## LOC100786456 (Tropinone reductase I) in Glycine max [A0A0R0F1L5]

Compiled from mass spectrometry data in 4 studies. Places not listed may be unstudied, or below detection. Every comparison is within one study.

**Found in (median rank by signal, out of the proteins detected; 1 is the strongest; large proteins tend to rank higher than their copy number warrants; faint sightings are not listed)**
- leaf  rank 1200 of 7200 (1 study)
- alternative protein food  rank 1200 of 4300 (1 study)
- radicle  rank 1300 of 3100 (1 study)
- root  rank 2300 of 5500 (1 study)

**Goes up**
- flooding (2 days) vs non-flooded, in wild type [roots including hypocotyl of 4-day-old soybean seedlings, cultivar Enrei]: 1.5-fold (n=3)